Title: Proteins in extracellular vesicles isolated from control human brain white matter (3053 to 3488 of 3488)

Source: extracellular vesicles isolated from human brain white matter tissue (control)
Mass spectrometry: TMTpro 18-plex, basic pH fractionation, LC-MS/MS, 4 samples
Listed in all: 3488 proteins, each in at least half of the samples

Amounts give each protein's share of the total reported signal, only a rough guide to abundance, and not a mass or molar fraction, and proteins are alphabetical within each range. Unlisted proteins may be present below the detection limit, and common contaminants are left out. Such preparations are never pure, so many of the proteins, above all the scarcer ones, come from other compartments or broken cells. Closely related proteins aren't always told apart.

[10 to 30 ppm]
ABCC1 Multidrug resistance-associated protein 1 [A0A7I2V2E0]
ABRAXAS2 BRISC complex subunit Abraxas 2 [Q15018]
ACSS1 Acetyl-coenzyme A synthetase 2-like, mitochondrial [Q9NUB1]
ADAM9 Disintegrin and metalloproteinase domain-containing protein 9 [A0A7I2V4B3]
ADCY2 Adenylate cyclase type 2 [Q08462]
ADGRE5 Adhesion G protein-coupled receptor E5 [P48960]
ADHFE1 Hydroxyacid-oxoacid transhydrogenase, mitochondrial [Q8IWW8]
AGO2 Protein argonaute-2 [Q9UKV8]
AKT3 Non-specific serine/threonine protein kinase [A0A5F9ZHU3]
AP1S1 AP complex subunit sigma [A0A2R8YGH5]
AP3M1 AP-3 complex subunit mu-1 [Q9Y2T2]
APCS Serum amyloid P-component [P02743]
APLP1 Amyloid-like protein 1 [B7Z4G8]
APOA4 Apolipoprotein A-IV [P06727]
ARHGAP35 Rho GTPase-activating protein 35 [Q9NRY4]
ARPP19 cAMP-regulated phosphoprotein 19 [H3BMD8]
ARSB Arylsulfatase B [P15848]
ASCC1 Activating signal cointegrator 1 complex subunit 1 [Q8N9N2]
ATG16L1 Autophagy-related protein 16-1 [E7EVC7]
ATP13A2 Polyamine-transporting ATPase 13A2 [Q9NQ11]
ATP6AP2 ATPase H(+)-transporting lysosomal accessory protein 2 [A0A1B0GU12]
B4DLN1 cDNA FLJ60124, highly similar to Mitochondrial dicarboxylate carrier
BLOC1S1 Biogenesis of lysosome-related organelles complex 1 subunit 1 [P78537]
C1R Complement subcomponent C1r [B4DPQ0]
C8G Complement component C8 gamma chain [P07360]
CARS2 Probable cysteine--tRNA ligase, mitochondrial [Q9HA77]
CCDC25 Coiled-coil domain-containing protein 25 [Q86WR0]
CCDC91 Coiled-coil domain-containing protein 91 [Q7Z6B0]
CNNM3 Metal transporter CNNM3 [Q8NE01]
CNTN6 Contactin-6 [Q9UQ52]
COL1A2 Collagen alpha-2(I) chain [A0A087WTA8]
COL2A1 Collagen alpha-1(II) chain [P02458]
CPVL Probable serine carboxypeptidase CPVL [Q9H3G5]
CUL9 Cullin-9 [Q8IWT3]
CYP4F2 Cytochrome P450 4F2 [A0A0A0MQR0]
DAB2 Disabled homolog 2 [P98082]
DDI2 Protein DDI1 homolog 2 [Q5TDH0]
DDX5 Probable ATP-dependent RNA helicase DDX5 [A0A0G2JLI4]
DIP2A Disco-interacting protein 2 homolog A [Q14689]
DTYMK Thymidylate kinase [P23919]
ECE1 Endothelin-converting enzyme 1 [P42892]
EFNA4-EFNA3 cDNA FLJ57652, highly similar to Ephrin-A3 [B4DXG7]
EFR3B Protein EFR3 homolog B [Q9Y2G0]
EGFL7 Epidermal growth factor-like protein 7 [Q9UHF1]
EIF2B5 Translation initiation factor eIF-2B subunit epsilon [A0A3B3ITG6]
EIF4A1 Eukaryotic initiation factor 4A-I [P60842]
ELAPOR1 Endosome/lysosome-associated apoptosis and autophagy regulator 1 [E9PB18]
EMILIN1 EMILIN-1 [Q9Y6C2]
ERLIN1 Erlin-1 [O75477]
EXOC6B Exocyst complex component 6B [Q9Y2D4]
EXOC7 Exocyst complex component 7 [A0A0A0MSB8]
F8W1H4 D-aminoacyl-tRNA deacylase
FAM120A Constitutive coactivator of PPAR-gamma-like protein 1 [Q9NZB2]
FBXO22 F-box only protein 22 [Q8NEZ5]
FBXO41 F-box only protein 41 [Q8TF61]
FLII Protein flightless-1 homolog [Q13045]
FMNL1 Formin-like protein 1 [K7EK60]
FUCA1 Tissue alpha-L-fucosidase [P04066]
GABRB3 Gamma-aminobutyric acid receptor subunit beta-3 [P28472]
GALNS N-acetylgalactosamine-6-sulfatase [P34059]
GNA12 Guanine nucleotide-binding protein subunit alpha-12 [Q03113]
GNG8 Guanine nucleotide-binding protein G(I)/G(S)/G(O) subunit gamma-8 [Q9UK08]
GNS N-acetylglucosamine-6-sulfatase [P15586]
GSTK1 Glutathione S-transferase kappa 1 [Q9Y2Q3]
H2AZ2 Histone H2A.V [Q71UI9]
H6PD GDH/6PGL endoplasmic bifunctional protein [O95479]
HAGHL Hydroxyacylglutathione hydrolase-like protein [B4DED4]
HBA2 HCG1745306, isoform CRA_a [G3V1N2]
HEPH Hephaestin [A0A0C4DG76]
HLA-DQA1 HLA class II histocompatibility antigen, DQ alpha 1 chain [P01909]
HLA-E HLA class I histocompatibility antigen, alpha chain E [P13747]
HNRNPF Heterogeneous nuclear ribonucleoprotein F [P52597]
HTATIP2 Oxidoreductase HTATIP2 [E9PI87]
ICAM2 Intercellular adhesion molecule 2 [P13598]
IFI35 Interferon-induced 35 kDa protein [P80217]
IGHV3-9 Immunoglobulin heavy variable 3-9 [P01782]
IGLV8-61 Immunoglobulin lambda variable 8-61 [A0A075B6I0]
IL1RAPL1 Interleukin-1 receptor accessory protein-like 1 [Q9NZN1]
IMPDH2 Inosine-5'-monophosphate dehydrogenase 2 [A0A7I2YQK5]
INPP4B Inositol polyphosphate 4-phosphatase type II [O15327]
IPO9 Importin-9 [Q96P70]
ITGA4 Integrin alpha-4 [P13612]
IVNS1ABP Influenza virus NS1A-binding protein [Q9Y6Y0]
JPT2 Jupiter microtubule associated homolog 2 [Q9H910]
KATNAL1 Katanin p60 ATPase-containing subunit A-like 1 [Q9BW62]
KCNA4 Potassium voltage-gated channel subfamily A member 4 [P22459]
KCTD8 BTB/POZ domain-containing protein KCTD8 [Q6ZWB6]
KLC4 Kinesin light chain 4 [Q9NSK0]
KNG1 Kininogen-1 [P01042]
LRFN5 Leucine-rich repeat and fibronectin type-III domain-containing protein 5 [G3V364]
LRRTM1 Leucine-rich repeat transmembrane neuronal protein 1 [Q86UE6]
LUM Lumican [P51884]
MCCC1 Methylcrotonoyl-CoA carboxylase subunit alpha, mitochondrial [F5GYT8]
MDGA1 MAM domain-containing glycosylphosphatidylinositol anchor protein 1 [Q8NFP4]
MDGA2 MAM domain-containing glycosylphosphatidylinositol anchor protein 2 [Q7Z553]
MFSD10 Major facilitator superfamily domain-containing protein 10 [D6RIZ4]
MPIG6B Megakaryocyte and platelet inhibitory receptor G6b [A0A140T9V1]
MRC2 C-type mannose receptor 2 [Q9UBG0]
MVB12B Multivesicular body subunit 12B [F8W922]
MX1 Interferon-induced GTP-binding protein Mx1 [P20591]
NAP1L5 Nucleosome assembly protein 1-like 5 [Q96NT1]
NBEA Neurobeachin [Q5T321]
NCOA7 Nuclear receptor coactivator 7 [Q8NI08]
NDUFAF5 Arginine-hydroxylase NDUFAF5, mitochondrial [B3KR61]
NDUFB9 Complex I-B22 [E9PF49]
NFIA Nuclear factor 1 [B1AKN6]
NHLRC2 NHL repeat-containing protein 2 [Q8NBF2]
NOTCH2 Neurogenic locus notch homolog protein 2 [Q04721]
NUMB Protein numb homolog [P49757]
OXSM 3-oxoacyl-[acyl-carrier-protein] synthase, mitochondrial [C9JQQ2]
PAAF1 Proteasomal ATPase-associated factor 1 [Q9BRP4]
PALM2AKAP2 PALM2 and AKAP2 fusion [B1ALY0]
PANX1 Pannexin-1 [Q96RD7]
PCK2 Phosphoenolpyruvate carboxykinase [GTP], mitochondrial [Q16822]
PCP4L1 Purkinje cell protein 4-like protein 1 [A6NKN8]
PCSK1 Neuroendocrine convertase 1 [P29120]
PGM5 Phosphoglucomutase-like protein 5 [Q15124]
PGS1 CDP-diacylglycerol--glycerol-3-phosphate 3-phosphatidyltransferase [K7EL44]
PHKG1 Phosphorylase kinase [F6VCX5]
PITPNC1 Cytoplasmic phosphatidylinositol transfer protein 1 [A0A0C4DGP0]
PLAA Phospholipase A-2-activating protein [Q9Y263]
PNPLA6 Patatin-like phospholipase domain-containing protein 6 [A0A384DVU0]
PON1 Serum paraoxonase/arylesterase 1 [P27169]
POTEKP Putative beta-actin-like protein 3 [Q9BYX7]
PPP1R9B Neurabin-2 [Q96SB3]
PPP2R5D Serine/threonine-protein phosphatase 2A 56 kDa regulatory subunit [E9PFR3]
PPP3CC Serine/threonine-protein phosphatase 2B catalytic subunit gamma isoform [P48454]
PPP6R2 Serine/threonine-protein phosphatase 6 regulatory subunit 2 [O75170]
PRKAG2 5'-AMP-activated protein kinase subunit gamma-2 [A0A494C1K7]
PRKAR1B cAMP-dependent protein kinase type I-beta regulatory subunit [P31321]
PRPS2 Ribose-phosphate pyrophosphokinase 2 [P11908]
PTK2 Focal adhesion kinase 1 [H0YB16]
PTPRK Receptor-type tyrosine-protein phosphatase kappa [Q15262]
PYCARD Apoptosis-associated speck-like protein containing a CARD [Q9ULZ3]
RAB9B Ras-related protein Rab-9B [Q9NP90]
RAPGEF2 Cyclic nucleotide ras GEF [A0A2R8YGD3]
RIMBP2 RIMS-binding protein 2 [O15034]
RIMS1 Regulating synaptic membrane exocytosis protein 1 [Q86UR5]
RNASE4 Ribonuclease 4 [P34096]
RNF157 E3 ubiquitin ligase RNF157 [Q96PX1]
RPA2 Replication protein A 32 kDa subunit [Q5TEJ7]
RPIA Ribose-5-phosphate isomerase [P49247]
RPL38 Large ribosomal subunit protein eL38 [P63173]
RPS15A 40S ribosomal protein S15a [I3L3P7]
RRM2B Ribonucleoside-diphosphate reductase subunit M2 B [Q7LG56]
SARNP SAP domain-containing ribonucleoprotein [F8VZQ9]
SDK2 Protein sidekick-2 [Q58EX2]
SEC24D Protein transport protein Sec24D [E9PDM8]
SEPSECS O-phosphoseryl-tRNA(Sec) selenium transferase [Q9HD40]
SERPINB8 Serpin B8 [P50452]
SKIC3 Superkiller complex protein 3 [Q6PGP7]
SLC19A1 Reduced folate transporter [P41440]
SLC38A1 Sodium-coupled neutral amino acid symporter 1 [Q9H2H9]
SLITRK5 SLIT and NTRK-like protein 5 [O94991]
SMPD1 Sphingomyelin phosphodiesterase [G3V1E1]
SNRNP70 U1 small nuclear ribonucleoprotein 70 kDa [P08621]
SNU13 Ribonucloprotein [A0A3B3IUA2]
SNX29 Sorting nexin-29 [Q8TEQ0]
SORCS1 VPS10 domain-containing receptor SorCS1 [Q8WY21]
SPATA20 Spermatogenesis-associated protein 20 [A0A0U1RRL8]
SPRYD4 SPRY domain-containing protein 4 [Q8WW59]
SRGAP2 SLIT-ROBO Rho GTPase-activating protein 2 [O75044]
SRPK2 SRSF protein kinase 2 [P78362]
SRRM2 Serine/arginine repetitive matrix protein 2 [Q9UQ35]
SRSF2 Serine/arginine-rich splicing factor 2 [J3KP15]
SYNE1 Nesprin-1 [E7ENN3]
SYNM Desmuslin, isoform CRA_a [A0A075B7B1]
TBC1D4 TBC1 domain family member 4 [O60343]
TM9SF2 Transmembrane 9 superfamily member 2 [Q99805]
TMEM245 Transmembrane protein 245 [Q9H330]
TMX4 Thioredoxin-related transmembrane protein 4 [Q9H1E5]
TOP2B DNA topoisomerase 2-beta [Q02880]
TXN2 Thioredoxin, mitochondrial [Q99757]
UAP1L1 UDP-N-acetylhexosamine pyrophosphorylase-like protein 1 [Q3KQV9]
UBAP2L Ubiquitin-associated protein 2-like [Q5VU77]
UBC Polyubiquitin-C [F5H388]
UBXN1 UBX domain-containing protein 1 [Q04323]
UBXN6 UBX domain-containing protein 6 [Q9BZV1]
UCHL3 Ubiquitin carboxyl-terminal hydrolase [A0A087WTB8]
UGDH UDP-glucose 6-dehydrogenase [O60701]
USP47 Ubiquitin carboxyl-terminal hydrolase 47 [Q96K76]
VPS26B Vacuolar protein sorting-associated protein 26B [Q4G0F5]
VPS36 Vacuolar protein-sorting-associated protein 36 [A0A3B3ISW7]
WASHC2A WASH complex subunit 2A [E7ESD2]
WDFY3 WD repeat and FYVE domain-containing protein 3 [H0Y9T6]
YES1 Tyrosine-protein kinase [J3QRU1]

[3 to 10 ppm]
ABCF1 ATP-binding cassette sub-family F member 1 [Q8NE71]
ACOX1 Peroxisomal acyl-coenzyme A oxidase 1 [Q15067]
ACSBG1 Long-chain-fatty-acid--CoA ligase ACSBG1 [Q96GR2]
ADCY9 Adenylate cyclase type 9 [O60503]
AFM Afamin [P43652]
AGO3 Protein argonaute-3 [Q9H9G7]
AGPAT3 1-acyl-sn-glycerol-3-phosphate acyltransferase gamma [Q9NRZ7]
AIP Peptidylprolyl isomerase [E9PMH2]
AKR1C3 Aldo-keto reductase family 1 member C3 [A0A0A0MSS8]
AKT1S1 Proline-rich AKT1 substrate 1 [Q96B36]
ALDH1A3 Retinaldehyde dehydrogenase 3 [P47895]
ALDH1B1 Aldehyde dehydrogenase X, mitochondrial [P30837]
ALS2 Alsin [Q96Q42]
AMIGO1 Amphoterin-induced protein 1 [Q86WK6]
ANKH Mineralization regulator ANKH [Q9HCJ1]
ANKRD13A Ankyrin repeat domain-containing protein 13A [Q8IZ07]
ANTXR1 Anthrax toxin receptor 1 [Q9H6X2]
AP3S2 AP-3 complex subunit sigma-2 [H0YLI7]
ARHGAP5 Rho GTPase-activating protein 5 [Q13017]
ARIH1 E3 ubiquitin-protein ligase ARIH1 [Q9Y4X5]
ATG2B Autophagy-related protein 2 homolog B [Q96BY7]
ATP4A Potassium-transporting ATPase alpha chain 1 [P20648]
ATP6V1B1 Vacuolar proton pump subunit B [C9JL73]
ATXN2L Ataxin-2-like protein [Q8WWM7]
BAG5 BAG family molecular chaperone regulator 5 [Q9UL15]
BCL2L13 Bcl-2-like protein 13 [Q9BXK5]
BIN2 Bridging integrator 2 [S4R418]
BLOC1S3 Biogenesis of lysosome-related organelles complex 1 subunit 3 [Q6QNY0]
C1S Complement C1s subcomponent [P09871]
C5AR1 C5a anaphylatoxin chemotactic receptor 1 [P21730]
CABP1 Calcium-binding protein 1 [Q9NZU7]
CACNA1E Voltage-dependent R-type calcium channel subunit alpha [F8W9Z1]
CADPS2 Calcium-dependent secretion activator 2 [F8W8P5]
CCDC6 Coiled-coil domain-containing protein 6 [Q16204]
CCR1 C-C chemokine receptor type 1 [P32246]
CCT6B T-complex protein 1 subunit zeta-2 [Q92526]
CDS2 Phosphatidate cytidylyltransferase 2 [O95674]
CEP170 Centrosomal protein of 170 kDa [Q5SW79]
CFI Complement factor I [P05156]
CIAO1 Probable cytosolic iron-sulfur protein assembly protein CIAO1 [O76071]
CLCN6 H(+)/Cl(-) exchange transporter 6 [P51797]
CLINT1 Clathrin interactor 1 [Q14677]
CNPY3 Protein canopy homolog 3 [Q9BT09]
COL12A1 Collagen alpha-1(XII) chain [Q99715]
COMMD8 COMM domain-containing protein 8 [Q9NX08]
COPG2 Coatomer subunit gamma-2 [Q9UBF2]
COQ5 2-methoxy-6-polyprenyl-1,4-benzoquinol methylase, mitochondrial [Q5HYK3]
COQ6 Ubiquinone biosynthesis monooxygenase COQ6, mitochondrial [Q9Y2Z9]
CRB2 Protein crumbs homolog 2 [Q5IJ48]
CRBN Protein cereblon [Q96SW2]
CRELD1 Protein disulfide isomerase CRELD1 [Q96HD1]
CSNK1G1 Non-specific serine/threonine protein kinase [A0A0U1RQY7]
CUL4A Cullin-4A [Q13619]
CUTC Copper homeostasis protein cutC homolog [Q5TCZ7]
DCAKD Dephospho-CoA kinase domain-containing protein [Q8WVC6]
DHRS7B Dehydrogenase/reductase SDR family member 7B [A0A0C4DGQ8]
DKC1 H/ACA ribonucleoprotein complex subunit DKC1 [O60832]
DMD Dystrophin [P11532]
DNAJB4 DnaJ homolog subfamily B member 4 [Q9UDY4]
DNASE2 Deoxyribonuclease-2-alpha [O00115]
EFTUD2 116 kDa U5 small nuclear ribonucleoprotein component [Q15029]
EIF3K Eukaryotic translation initiation factor 3 subunit K [Q9UBQ5]
EIF5B Eukaryotic translation initiation factor 5B [O60841]
ELAPOR2 Endosome/lysosome-associated apoptosis and autophagy regulator family member 2 [A8MWY0]
EPHA5 Receptor protein-tyrosine kinase [F8W9W0]
EPHB3 Ephrin type-B receptor 3 [P54753]
ERBIN Erbin [Q96RT1]
EVI2B Protein EVI2B [P34910]
EXOG Nuclease EXOG, mitochondrial [Q9Y2C4]
F5 Coagulation factor V [P12259]
FABP5P3 Putative fatty acid-binding protein 5-like protein 3 [A8MUU1]
FAM135B Protein FAM135B [Q49AJ0]
FCGR3A Low affinity immunoglobulin gamma Fc region receptor III-A [H0Y755]
FCHO2 F-BAR domain only protein 2 [H0YAE2]
FGFR3 Fibroblast growth factor receptor 3 [A0A7I2RW32]
FOLR1 Folate receptor alpha [P15328]
GABRB1 Gamma-aminobutyric acid receptor subunit beta-1 [P18505]
GAN Gigaxonin [Q9H2C0]
GDPD2 Glycerophosphoinositol inositolphosphodiesterase GDPD2 [Q9HCC8]
GFM1 Elongation factor G, mitochondrial [C9IZ01]
GLUD2 Glutamate dehydrogenase 2, mitochondrial [P49448]
GMFG Glia maturation factor gamma [O60234]
GNA14 Guanine nucleotide-binding protein subunit alpha-14 [O95837]
GNA15 Guanine nucleotide-binding protein subunit alpha-15 [P30679]
GNPNAT1 Glucosamine 6-phosphate N-acetyltransferase [G3V4W4]
GSK3B Glycogen synthase kinase-3 beta [A0A7I2YQK0]
H1-4 Histone H1.4 [P10412]
HBG2 Hemoglobin subunit gamma-2 [P69892]
HLA-DQB1 HLA class II histocompatibility antigen, DQ beta 1 chain [P01920]
HLCS Biotin--protein ligase [P50747]
HMOX2 Heme oxygenase 2 [I3L4P8]
IDE Insulin-degrading enzyme [A0A7I2V612]
IGHV4-28 Immunoglobulin heavy variable 4-28 [A0A0C4DH34]
IGKV1-27 Immunoglobulin kappa variable 1-27 [A0A075B6S5]
IGKV1-6 Immunoglobulin kappa variable 1-6 [A0A0C4DH72]
ISG15 Ubiquitin-like protein ISG15 [A0A096LNZ9]
ITPA Inosine triphosphate pyrophosphatase [Q9BY32]
JOSD2 Josephin-2 [Q8TAC2]
KCNA1 Potassium voltage-gated channel subfamily A member 1 [Q09470]
KCNC1 Potassium voltage-gated channel subfamily C member 1 [A0A1W2PNZ3]
KCNN3 Small conductance calcium-activated potassium channel protein 3 [A0A087WYJ0]
KIF13B Kinesin-like protein KIF13B [Q9NQT8]
KPNA3 Importin subunit alpha-4 [O00505]
LAMB1 Laminin subunit beta-1 [A0A7I2V3J7]
LDHD Probable D-lactate dehydrogenase, mitochondrial [Q86WU2]
LMNB1 Lamin-B1 [E9PBF6]
LPCAT1 Lysophosphatidylcholine acyltransferase 1 [Q8NF37]
LRP1B Low-density lipoprotein receptor-related protein 1B [Q9NZR2]
LRRC1 Leucine-rich repeat-containing protein 1 [Q9BTT6]
LRRC8D Volume-regulated anion channel subunit LRRC8D [Q7L1W4]
LY75 Lymphocyte antigen 75 [O60449]
MANF Mesencephalic astrocyte-derived neurotrophic factor [P55145]
MAP7 Ensconsin [Q14244]
MAPK9 Mitogen-activated protein kinase [J3KNK1]
MEGF10 Multiple epidermal growth factor-like domains protein 10 [Q96KG7]
MOB1B MOB kinase activator 1B [Q7L9L4]
MPP2 MAGUK p55 subfamily member 2 [A0A0D9SFF8]
MSRB2 Methionine-R-sulfoxide reductase B2, mitochondrial [Q9Y3D2]
MT1H Metallothionein-1H [P80294]
MTMR2 Myotubularin-related protein 2 [A0A6Q8PGV9]
MYEF2 Myelin expression factor 2 [A0A087WUT0]
NDEL1 Nuclear distribution protein nudE-like 1 [A6NIZ0]
NDUFA5 NADH dehydrogenase [ubiquinone] 1 alpha subcomplex subunit 5 [Q16718]
NELL2 Protein kinase C-binding protein NELL2 [Q99435]
NFS1 Cysteine desulfurase [Q9Y697]
NFU1 NFU1 iron-sulfur cluster scaffold homolog, mitochondrial [Q9UMS0]
NFYC Nuclear transcription factor Y subunit gamma [E9PI99]
NLGN4Y Neuroligin-4, Y-linked [B4DHI3]
NMT2 Glycylpeptide N-tetradecanoyltransferase 2 [O60551]
NRXN2 Neurexin 2, isoform CRA_a [G5E9G7]
NSDHL Sterol-4-alpha-carboxylate 3-dehydrogenase, decarboxylating [C9JDR0]
NT5C3A 5'-nucleotidase [X6RM59]
NTNG2 Netrin-G2 [Q96CW9]
OPHN1 Oligophrenin-1 [O60890]
OPTN Optineurin [Q96CV9]
OSBP2 Oxysterol-binding protein [Q6ZN50]
OSBPL9 Oxysterol-binding protein-related protein 9 [Q96SU4]
P4HA1 Prolyl 4-hydroxylase subunit alpha-1 [P13674]
PABPC4 Polyadenylate-binding protein 4 [Q13310]
PCSK2 Neuroendocrine convertase 2 [P16519]
PDK3 [Pyruvate dehydrogenase (acetyl-transferring)] kinase isozyme 3, mitochondrial [Q15120]
PDLIM3 PDZ and LIM domain protein 3 [A0A087WYF8]
PDZK1P1 Putative PDZ domain-containing protein PDZK1P1 [A8MUH7]
PEX5L PEX5-related protein [Q8IYB4]
PGGT1B Geranylgeranyl transferase type-1 subunit beta [P53609]
PIK3CB Phosphatidylinositol 4,5-bisphosphate 3-kinase catalytic subunit beta isoform [Q68DL0]
PLEK Pleckstrin [P08567]
PLEKHO2 Pleckstrin homology domain-containing family O member 2 [Q8TD55]
PLXDC2 Plexin domain-containing protein 2 [Q6UX71]
PLXNB3 Plexin-B3 [Q9ULL4]
PLXND1 Plexin-D1 [Q9Y4D7]
PNMA8B Paraneoplastic antigen-like protein 8B [Q9ULN7]
PPFIA2 Liprin-alpha-2 [G3V200]
PPIE Peptidyl-prolyl cis-trans isomerase E [Q9UNP9]
PREX1 Phosphatidylinositol 3,4,5-trisphosphate-dependent Rac exchanger 1 protein [Q8TCU6]
PRKG2 cGMP-dependent protein kinase 2 [Q13237]
PRMT5 Protein arginine N-methyltransferase 5 [O14744]
PRPF40A Pre-mRNA-processing factor 40 homolog A [O75400]
PRPH Peripherin [P41219]
PSMB8 Proteasome subunit beta type-8 [A0A140T998]
PSME3 Proteasome activator complex subunit 3 [K7ESG5]
PTAR1 Protein prenyltransferase alpha subunit repeat-containing protein 1 [X6R9N0]
PTBP2 Polypyrimidine tract-binding protein 2 [A0A7I2RVZ4]
PTDSS2 Phosphatidylserine synthase 2 [E9PLE4]
PTK7 Inactive tyrosine-protein kinase 7 [Q13308]
PUF60 60 kDa poly(U)-binding-splicing factor [A0A0J9YYL3]
QKI KH domain-containing RNA-binding protein QKI [Q96PU8]
RAB11FIP5 Rab11 family-interacting protein 5 [A0A1B0GTL5]
RAB3B Ras-related protein Rab-3B [P20337]
RABGAP1 Rab GTPase-activating protein 1 [Q9Y3P9]
RANBP6 Ran-binding protein 6 [O60518]
RAP1GAP Rap1 GTPase-activating protein 1 [F2Z357]
RASA3 Ras GTPase-activating protein 3 [Q14644]
RBM12 RNA-binding protein 12 [Q9NTZ6]
RBM25 RNA-binding protein 25 [P49756]
RBMXL1 RNA-binding motif protein, X-linked-like-1 [A0A1B0GUK8]
REEP2 Receptor expression-enhancing protein 2 [Q9BRK0]
RGS10 Regulator of G-protein signaling 10 [O43665]
RGS7BP Regulator of G-protein signaling 7-binding protein [Q6MZT1]
RHBDF1 Inactive rhomboid protein 1 [Q96CC6]
RNF123 E3 ubiquitin-protein ligase RNF123 [Q5XPI4]
RNMT mRNA (guanine-N(7))-methyltransferase [K7EP06]
RPA1 Replication protein A 70 kDa DNA-binding subunit [P27694]
RPL29 60S ribosomal protein L29 [A0A3B3ITT5]
RPL35A Large ribosomal subunit protein eL33 [P18077]
RPS24 40S ribosomal protein S24 [A0A2R8Y849]
RPS6KB1 Ribosomal protein S6 kinase beta-1 [P23443]
S1PR1 Sphingosine 1-phosphate receptor 1 [P21453]
SAFB2 Scaffold attachment factor B2 [Q14151]
SARM1 NAD(+) hydrolase SARM1 [Q6SZW1]
SCPEP1 Retinoid-inducible serine carboxypeptidase [Q9HB40]
SEC23IP SEC23-interacting protein [Q9Y6Y8]
SEMA4F Semaphorin-4F [O95754]
SEPHS1 Selenide, water dikinase 1 [P49903]
SGSH N-sulphoglucosamine sulphohydrolase [P51688]
SKIC8 Superkiller complex protein 8 [Q9GZS3]
SLC5A3 Sodium/myo-inositol cotransporter [P53794]
SLC9A1 Sodium/hydrogen exchanger 1 [P19634]
SMAP2 Stromal membrane-associated protein 2 [Q8WU79]
SMNDC1 Survival of motor neuron-related-splicing factor 30 [O75940]
SNRPD3 Small nuclear ribonucleoprotein Sm D3 [P62318]
SPTBN4 Spectrin beta chain [C9JY79]
SRPRB Signal recognition particle receptor subunit beta [Q9Y5M8]
SRSF7 Serine/arginine-rich splicing factor 7 [Q16629]
STARD10 START domain-containing protein 10 [H0YFF3]
STEAP3 Metalloreductase STEAP3 [Q658P3]
STMN4 Stathmin-4 [Q9H169]
STX2 Syntaxin-2 [P32856]
SYT12 Synaptotagmin-12 [Q8IV01]
SYT5 Synaptotagmin-5 [O00445]
TAF15 TATA-binding protein-associated factor 2N [Q92804]
TBC1D10B TBC1 domain family member 10B [Q4KMP7]
TBC1D15 TBC1 domain family member 15 [Q8TC07]
TGFBI Transforming growth factor-beta-induced protein ig-h3 [Q15582]
THEM6 Protein THEM6 [Q8WUY1]
TLR2 Toll-like receptor 2 [O60603]
TMEM59L Transmembrane protein 59-like [Q9UK28]
TMLHE Trimethyllysine dioxygenase, mitochondrial [Q9NVH6]
TNIK TRAF2 and NCK-interacting protein kinase [Q9UKE5]
TNS3 Tensin-3 [Q68CZ2]
TPM2 Tropomyosin beta chain [Q5TCU3]
TRIM28 Transcription intermediary factor 1-beta [Q13263]
TRIP12 E3 ubiquitin-protein ligase TRIP12 [A0A6Q8PHK0]
TTLL12 Tubulin--tyrosine ligase-like protein 12 [Q14166]
TYW5 tRNA wybutosine-synthesizing protein 5 [A2RUC4]
UBA2 SUMO-activating enzyme subunit 2 [Q9UBT2]
UBE4B Ubiquitin conjugation factor E4 B [O95155]
UBR1 E3 ubiquitin-protein ligase UBR1 [Q8IWV7]
UFSP2 Ufm1-specific protease 2 [H0Y9B0]
UNC45A Protein unc-45 homolog A [A0A1W2PNX8]
UQCC1 Ubiquinol-cytochrome c reductase complex assembly factor 1 [Q9NVA1]
USP46 Ubiquitin carboxyl-terminal hydrolase 46 [H7BZK6]
VAMP5 Vesicle-associated membrane protein 5 [O95183]
VANGL2 Vang-like protein 2 [Q9ULK5]
VPS16 Vacuolar protein sorting-associated protein 16 homolog [Q9H269]
VPS4B Vacuolar protein sorting-associated protein 4B [O75351]
VPS51 Vacuolar protein sorting-associated protein 51 homolog [Q9UID3]
VPS52 Vacuolar protein sorting-associated protein 52 homolog [Q8N1B4]
WDR45 WD repeat domain phosphoinositide-interacting protein 4 [A0A0U1RQG6]
WDR5 WD repeat-containing protein 5 [P61964]
WDR77 Methylosome protein WDR77 [Q9BQA1]
WWP2 NEDD4-like E3 ubiquitin-protein ligase WWP2 [O00308]

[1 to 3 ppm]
ACSL4 Long-chain-fatty-acid--CoA ligase 4 [O60488]
DHTKD1 2-oxoadipate dehydrogenase complex component E1 [Q96HY7]
EPB41 Protein 4.1 [A0A2R8Y7Y3]
HBE1 Hemoglobin subunit epsilon [P02100]
INTS5 Integrator complex subunit 5 [Q6P9B9]
MAN2A2 Alpha-mannosidase [H0YNG5]
NCBP1 Nuclear cap-binding protein subunit 1 [Q09161]
TUBB6 Tubulin beta-6 chain [Q9BUF5]